ZEAMMB73_Zm00001d054089 – Putative TCP-1/cpn60 chaperonin family protein isoform 1 in Zea mays

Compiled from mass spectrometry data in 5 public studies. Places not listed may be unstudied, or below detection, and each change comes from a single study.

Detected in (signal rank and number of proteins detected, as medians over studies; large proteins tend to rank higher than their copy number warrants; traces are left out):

• leaf — #280 of 1500 (1 study)
• root — #280 of 980 (2 studies, 220 to 350)
• embryo — #450 of 1700 (1 study)
• callus — #910 of 1400 (1 study)

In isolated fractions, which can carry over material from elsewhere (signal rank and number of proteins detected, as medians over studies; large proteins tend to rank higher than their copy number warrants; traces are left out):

• root, soluble fraction — #150 of 1100 (1 study)
• leaf, depleted of abundant proteins — #540 of 2100 (1 study)

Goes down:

• callus induced in culture from immature zygotic embryos of maize Tuxpeño VS-535 vs immature zygotic embryos of maize Tuxpeño VS-535; callus induced from immature embryo (one month) vs immature embryo: 2.3-fold (n=3)
• mature zygotic embryos of maize Tuxpeño VS-535 vs immature zygotic embryos of maize Tuxpeño VS-535; mature embryo vs immature embryo: 1.6-fold (n=3)